## Dnaaf5 – Dynein axonemal assembly factor 5, Mus musculus [B9EJR8]

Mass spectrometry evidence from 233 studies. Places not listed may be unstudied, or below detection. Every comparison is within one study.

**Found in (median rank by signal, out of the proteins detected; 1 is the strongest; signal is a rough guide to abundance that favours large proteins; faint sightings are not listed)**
late 2-cell embryo — #460 of 5200 (2 studies, 410 to 520)
late 1-cell embryo — #500 of 5200 (2 studies, 440 to 560)
MII oocytes — #570 of 5200 (3 studies, 470 to 1200)
round spermatids — #810 of 6100 (2 studies, 720 to 900)
MH22a cells — #920 of 6300 (1 study)
morula — #710 of 2400 (4 studies, 490 to 1000)
mammary tumor cells — #880 of 2700 (1 study)
spermatocytes — #1400 of 7000 (1 study)
LM3 cells — #1300 of 5800 (1 study)
4-cell embryo — #760 of 1700 (4 studies, 370 to 860)
embryo — #1400 of 5400 (2 studies, 920 to 1800)
oocytes and preimplantation embryos — #950 of 2600 (1 study)
8-cell embryo — #820 of 1900 (4 studies, 490 to 940)
2-cell embryo — #810 of 1800 (2 studies, 750 to 880)
testis — #1500 of 5900 (7 studies, 1200 to 3800)
N9 microglia — #1700 of 6300 (1 study)
somites — #1900 of 7500 (1 study)
anterior presomitic mesoderm — #1900 of 7500 (1 study)
ML-1 cells — #1900 of 7000 (1 study)
1-cell embryo — #1000 of 2000 (2 studies, 990 to 1100)
podocytes — #2000 of 7400 (1 study)
activated CD4+ T cells — #1600 of 4600 (2 studies, 1500 to 1800)
gastruloids — #1700 of 5000 (1 study)
spermatogonia — #1900 of 5900 (2 studies, 1700 to 2000)
embryo head — #2100 of 7400 (1 study)
embryonic stem cells — #1800 of 5200 (21 studies, middle half 1600 to 2300)
C2C12 cells — #2000 of 6100 (2 studies, 1700 to 2300)
cortical astrocytes — #2000 of 6500 (1 study)
posterior presomitic mesoderm — #2200 of 7400 (1 study)
Neuro-2a cells — #2300 of 7200 (2 studies, 1400 to 3100)
Pfa1 embryonic fibroblasts — #1200 of 1900 (1 study)
activated splenocytes — #1900 of 5000 (1 study)
pluripotent stem cells — #2300 of 7000 (1 study)
Th2 cells — #2300 of 7200 (2 studies, 1500 to 3100)
MEF cells — #2000 of 5100 (1 study)
embryonic fibroblasts — #2300 of 6400 (17 studies, middle half 1800 to 3100)
mIMCD-3 cells — #2100 of 5100 (2 studies, 1500 to 2700)
CD8+ T cells — #2400 of 6800 (9 studies, middle half 2400 to 3500)
tenocytes — #2300 of 6200 (1 study)
lens fiber cells — #1400 of 2300 (1 study)
neocortex — #2200 of 5100 (1 study)
astrocytes — #2500 of 6800 (2 studies, 1400 to 3600)
muscle satellite cells — #1600 of 2700 (1 study)
immortalized macrophages — #2200 of 4900 (1 study)
head — #2400 of 5800 (1 study)
B16-F10 cells — #2700 of 7400 (1 study)
reticulocytes — #1500 of 2500 (1 study)
cytotoxic T cells — #2500 of 6600 (5 studies, 2100 to 3400)
neuroblastoma tumor — #2900 of 8200 (2 studies, 1700 to 4100)
NCU10K cells — #1900 of 3600 (1 study)
blastocyst — #2100 of 4400 (3 studies, 990 to 2200)
MPC3 cells — #1600 of 2500 (1 study)
RAW264.7 cells — #2400 of 5300 (3 studies, 1000 to 2800)
NSC-34 cells — #2600 of 6300 (1 study)
T-cell blasts — #2100 of 4100 (1 study)
cardiac outflow tract — #2600 of 6200 (1 study)
Pfa1 cells — #2100 of 4100 (1 study)
pancreatic cancer cells — #2800 of 7100 (1 study)
Th17 cells — #2600 of 6000 (1 study)
BMA3.1A7 cells — #2500 of 5500 (1 study)
LLC cells — #2500 of 5500 (1 study)
blood progenitor cells — #3200 of 8300 (1 study)
colon epithelial cells — #2800 of 6200 (2 studies, 1300 to 4300)
iKras PDAC cells — #2500 of 5100 (1 study)
Hepa 1-6 cells — #3100 of 7800 (1 study)
AML12 cells — #2700 of 5800 (2 studies, 2700 to 2800)
lung fibroblasts — #3000 of 7100 (1 study)
activated B cells — #3200 of 7800 (2 studies, 2900 to 3500)
Ba/F3 cells — #2700 of 5300 (2 studies, 1800 to 3600)
cortical cultures — #2400 of 4200 (1 study)
intestinal crypts — #2400 of 4100 (1 study)
pancreatic islets — #3100 of 7000 (2 studies, 2900 to 3400)
NIH-3T3 cells — #3100 of 6800 (2 studies, 2800 to 3400)
heart left ventricle — #2700 of 5000 (1 study)
pre-B cells — #2100 of 3100 (1 study)
fibroblasts — #3100 of 6400 (2 studies, 1900 to 4200)
lung tumor — #2900 of 5500 (1 study)
cortical cultures (Mus musculus with Human alphaherpesvirus 1) — #2500 of 4100 (1 study)
spinal cord neural stem cells — #2800 of 5400 (1 study)
lymph node T cells — #3300 of 7000 (1 study)
glomeruli — #3900 of 9700 (1 study)
nucleus pulposus — #2600 of 4300 (1 study)
BV-2 cells — #3200 of 6200 (3 studies, 1800 to 3800)
retinal progenitor cells — #2800 of 4700 (1 study)
naive CD4+ T cells — #2700 of 4500 (1 study)
bEnd.3 cells — #3000 of 5300 (2 studies, 2800 to 3200)
B16 cells — #3000 of 5600 (1 study)
forebrain — #3600 of 7600 (1 study)
T cells — #3600 of 7400 (1 study)
immortalized bone marrow-derived macrophages — #3000 of 5100 (3 studies, 2800 to 3100)
alveolar type 2 cells — #2600 of 3700 (1 study)
adipose tissue — #3400 of 6500 (1 study)
kidney medullary cells — #2800 of 4200 (1 study)
B cells — #3600 of 7000 (2 studies, 3100 to 4100)
thymus — #3800 of 7900 (2 studies, 2900 to 4700)
CGR8 cells — #3300 of 6000 (1 study)
MutuDC cells — #3500 of 6400 (1 study)
soleus muscle — #3100 of 5000 (2 studies)
lung adenocarcinoma cells — #3300 of 5500 (1 study)
CLU177 cells — #2900 of 4100 (1 study)
muscle stem cells — #3700 of 6900 (1 study)
CD4+ T cells — #3800 of 7100 (6 studies, 3400 to 4500)
primary myoblasts — #3500 of 6000 (1 study)
retina — #3900 of 7300 (1 study)
cortex — #3700 of 6700 (1 study)
pericytes — #3200 of 5000 (1 study)
hippocampus — #3800 of 6800 (1 study)
ovary — #4200 of 7900 (1 study)
heart — #3400 of 5200 (4 studies, 1100 to 4800)
IMG microglial cells — #4200 of 7700 (2 studies, 3800 to 4500)
lung — #4100 of 7400 (8 studies, middle half 3500 to 4400)
pancreatic epithelial cells — #3500 of 5400 (1 study)
brain endothelial cells — #4100 of 7200 (1 study)
bone marrow-derived macrophages — #4300 of 7800 (3 studies, 3700 to 4400)
dorsal root ganglion — #4800 of 8800 (2 studies, 3000 to 6500)
small cell lung cancer cells — #3900 of 5700 (1 study)
colon — #5000 of 9400 (2 studies, 4200 to 5800)
sciatic nerve — #4300 of 7000 (3 studies, 4200 to 4700)
paw skin — #4300 of 6900 (2 studies, 4300 to 4400)
stomach — #4400 of 7100 (1 study)
hippocampal neurons — #4500 of 7300 (2 studies, 3500 to 5400)
thoracic aorta — #4700 of 7900 (1 study)
gonadal white adipocytes — #4600 of 7600 (1 study)
kidney — #4400 of 6800 (5 studies, 2600 to 5700)
spinal cord stem cell cultures — #4700 of 7700 (1 study)
kidney glomerulus — #5100 of 8800 (1 study)
spleen — #5000 of 8300 (5 studies, 4500 to 5800)
hematopoietic progenitor cells — #4500 of 6600 (1 study)
cortical neurons — #4600 of 6900 (1 study)
intestine — #4900 of 8000 (1 study)
kidney tubules — #4600 of 6600 (1 study)
primary neurons — #5500 of 9200 (1 study)
subcutaneous adipose tissue — #5400 of 8700 (1 study)
MIN6 cells — #5300 of 8300 (1 study)
liver — #5100 of 7800 (11 studies, middle half 4100 to 5300)
spinal cord macrophages — #5300 of 8400 (1 study)
visceral adipose tissue — #5600 of 8700 (1 study)
pancreas — #5500 of 7900 (1 study)
hepatoma cells — #5800 of 8600 (1 study)
brain — #7000 of 11000 (1 study)

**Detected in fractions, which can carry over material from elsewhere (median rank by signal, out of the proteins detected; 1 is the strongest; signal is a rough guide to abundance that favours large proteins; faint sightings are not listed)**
C2C12 cells, cytoplasm — #1300 of 6900 (1 study)
bone marrow, cytoplasm — #2000 of 8000 (1 study)

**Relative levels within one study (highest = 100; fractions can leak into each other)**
4-cell embryo 100, late 1-cell embryo 91, late 2-cell embryo 90, 8-cell embryo 82, down to blastocyst 42
BV-2 cells 100, cultured microglia 21, microglia 10
dorsal root ganglion 100, sciatic nerve 50, paw skin 49, dorsal spinal cord 22
fractions of neural stem cells: cytosol 100, whole 67, nucleus 18
fractions of 4T1 cells: blebbisomes 100, large extracellular vesicles 52, small extracellular vesicles 32, 2800 g pellet 17

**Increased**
primary B cells from mouse lymph nodes, activated in culture; LPS + IL-4 stimulation vs naive: 8.9x (n=3)
primary B cells from mouse lymph nodes; activated vs naive: 3.1x (n=3)
CD19+ B cells sorted from lymph nodes of adult C57BL/6 mice; LPS and IL-4 (24 h) vs naive: 2.2x (n=3)
splenic CD23+ B cells from mice, purified and stimulated in vitro; TLR9 ligand added vs none, in wild-type B cells stimulated with anti-IgM and anti-CD40: 1.6x (n=4)
splenic CD23+ B cells from mice, purified and stimulated in vitro; TLR9 ligand added vs none, in Rock1 knockout B cells stimulated with anti-IgM and anti-CD40: 1.6x (n=4)
B cells purified from lymph nodes of adult C57BL/6 mice; anti-CD40 + IL-4 (40 h) vs naive: 2.1x (n=3)
B cells purified from lymph nodes of adult C57BL/6 mice; anti-IgM (40 h) vs naive: 2.3x (n=3)
B cells purified from lymph nodes of adult C57BL/6 mice; anti-IgM + anti-CD40 (40 h) vs naive: 3.1x (n=3)
B cells purified from lymph nodes of adult C57BL/6 mice; anti-IgM + anti-CD40 + IL-4 (40 h) vs naive: 3.3x (n=3)
B cells purified from lymph nodes of adult C57BL/6 mice; anti-IgM + IL-4 (40 h) vs naive: 3x (n=3)
blastocysts from C57BL/6J female x PWK/PhJ male mice, cultured in vitro from 8-cell embryos vs full-grown oocytes of C57BL/6J female mice; blastocyst vs full-grown oocyte: 4.4x (n=2)
CD8+ T cells from wild-type mice; CD3/CD28 stimulation for 48 h vs not stimulated, Foxk1 knockout: 1.6x (n=4)
immortalized mouse embryonic fibroblasts; Lonp1 siRNA knockdown vs non-targeting siRNA, both in Clpp knockout cells: 1.6x (n=3)
mouse embryonic stem cells (E14TG2a) differentiated towards epiblast-like cells; 48 h of epiblast-like cell induction vs untreated: 1.7x (n=4)
mouse E14Tg2a embryonic stem cells; epiblast-like stem cells (72 h) vs 2iL ground state: 1.5x (n=3)
epiblast-like cells differentiated for 48 h from mouse J1 embryonic stem cells vs naive mouse J1 embryonic stem cells cultured in 2i/LIF; epiblast-like cells (48 h differentiation) vs naive embryonic stem cells, both wild type: 1.7x (n=3)
immortalized bone-marrow-derived macrophages from mice; Pam3CSK4 priming then transfected lipid IVa vs untreated: 1.7x (n=3)
immortalized mouse macrophages (wild type); LPS (24 h) vs untreated: 1.6x (n=3)
immortalized mouse macrophages with CRISPR MARCKS knockout; LPS (24 h) vs untreated, in MARCKS knockout cells: 1.5x (n=3)
cultured mouse keratinocytes co-cultured with dermal fibroblasts; Foxn1 overexpression vs GFP control, both in hypoxia: 2.1x
mouse kidney medullary (KM) cells; ethanol vs untreated, in Bbs4 knockout cells: 2.5x (n=3)
oocytes isolated from mouse ovaries; postnatal day 5 vs day 2: 2.3x (n=6)
tibialis anterior skeletal muscle of adult mice; p300/CBP double knockout (day 5) vs wild type: 1.3x (n=3)

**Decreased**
primary B cells from mouse lymph nodes, activated in culture; rapamycin vs no rapamycin, both with anti-IgM + anti-CD40 + IL-4: 1.8x (n=3)
C2C12 mouse myoblast cells; Zbed6 knockout vs wild type: 1.5x
mouse C3H10T1/2 cells; Acly shRNA knockdown vs control: 1.7x (n=3)
CD8 T cells sorted from lymph nodes of P14 TCR-transgenic mice after in vitro peptide stimulation; PD184352 (2 uM) vs no inhibitor, both GP33-stimulated for 24 h: 2.1x (n=3)
EpCAM+ colonic epithelial cells sorted from distal colon of C57BL/6 mice; wild-type C. rodentium-attached cells (6 dpi) vs uninfected: 1.6x (n=3)
EpCAM+ colonic epithelial cells sorted from distal colon of C57BL/6 mice; CRM12 C. rodentium-attached cells (6 dpi) vs uninfected: 1.7x (n=3)
EpCAM+ colonic epithelial cells sorted from distal colon of C57BL/6 mice; C. rodentium-attached vs non-attached cells, wild-type infection at 6 dpi: 1.6x (n=3)
EpCAM+ colonic epithelial cells sorted from distal colon of C57BL/6 mice; C. rodentium-attached vs non-attached cells, CRM12 infection at 6 dpi: 1.7x (n=3)
mouse embryonic fibroblasts and early iPSC colonies during reprogramming with Yamanaka factors; CYLD-deficient vs wild-type, day 3 of reprogramming: 1.6x (n=3)
cultured early preimplantation embryos of mice; cycloheximide (12 h) vs untreated (12 h): 1.6x (n=2)
mouse embryonic stem cell-derived gastruloids; 120 h vs 0 h: 1.6x (n=3)
mini-gut organoids grown from mouse Lgr5+ intestinal stem cells in Matrigel; differentiated enterocyte-like state (Wnt inhibition with IWP-2) vs crypt-like state (Wnt stimulation with CHIR99021): 3.5x (n=3)
mini-gut organoids grown in Matrigel from mouse Lgr5+ intestinal stem cells; differentiated (Wnt inhibition, IWP-2) vs crypt-like (Wnt stimulation, CHIR99021): 3.5x (n=3)
liver of adult male CD2F1 mice; C26 tumour-bearing cachexia vs PBS control, both vehicle-treated: 1.5x (n=4)
mouse embryonic fibroblast (MEF) cells; osmotic stress (sucrose 450 mosm/L, 24 h) vs control medium, both mock transfected: 1.9x (n=5)
mouse embryonic fibroblast (MEF) cells; osmotic stress (sucrose 450 mosm/L, 24 h) vs control medium, both Bpgm knockdown: 1.8x (n=5)
mouse MH22a hepatoma cells; tirapazamine-resistant subline (kept in 5 µM tirapazamine) vs parental line: 1.6x (n=3)
oocyte-like cells (mini-oocytes) induced in culture from mouse embryonic stem cells vs fully grown oocytes collected from ovaries of mice; 4F mini-oocytes (day 21) vs in vivo fully grown oocytes: 1.8x (n=3)
oocyte-like cells (mini-oocytes) induced in culture from mouse embryonic stem cells vs fully grown oocytes collected from ovaries of mice; 8F mini-oocytes (day 21) vs in vivo fully grown oocytes: 1.8x (n=3)
neocortex lysate of CD-1 mice; E15.5 vs E14: 1.8x (n=3)
neocortex lysate of CD-1 mice; P0 vs E17: 4x (n=3)
oocytes isolated from mouse ovaries; postnatal day 10 vs day 5: 1.6x (n=6)
oocytes isolated from mouse ovaries; postnatal day 15 vs day 10: 1.5x (n=6)

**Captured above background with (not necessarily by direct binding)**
anti-FLAG pull-downs from Atg7 knockout mouse embryonic fibroblasts; ATG7(2) pull-down vs empty vector pull-down: 2.4x (n=3)

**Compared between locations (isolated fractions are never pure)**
Mus musculus; dorsal spinal cord vs dorsal root ganglia: 4.4x lower (n=6)
mouse neural stem cells; nucleus vs whole cell input: 3.8x lower (n=4)
mouse neural stem cells; nucleus vs cytosol: 5.8x lower (n=4)